## sppA – Signal peptide peptidase SppA, 36K type in Acinetobacter baumannii

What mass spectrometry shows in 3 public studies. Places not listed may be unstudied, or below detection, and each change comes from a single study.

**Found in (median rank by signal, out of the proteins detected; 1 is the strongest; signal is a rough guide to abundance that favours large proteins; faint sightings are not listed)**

• cultured cells: #680 of 2000 (2 studies, 480 to 890)

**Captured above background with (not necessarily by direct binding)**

• XPP probe vs DMSO, UV irradiated, cytosol, in avidin pull-downs from cytosol of Acinetobacter baumannii ATCC 19606 cells: quantified only in cytosol probe UV (n=4)
• 1x MIC photoaffinity probe with UV vs DMSO control without probe, in Acinetobacter baumannii ATCC 17978 cultures, streptavidin pull-downs after photoaffinity labelling: 6.4-fold (n=4)
• 1x MIC photoaffinity probe with UV vs the same probe without UV, in Acinetobacter baumannii ATCC 17978 cultures, streptavidin pull-downs after photoaffinity labelling: quantified only in 1x probe (n=4)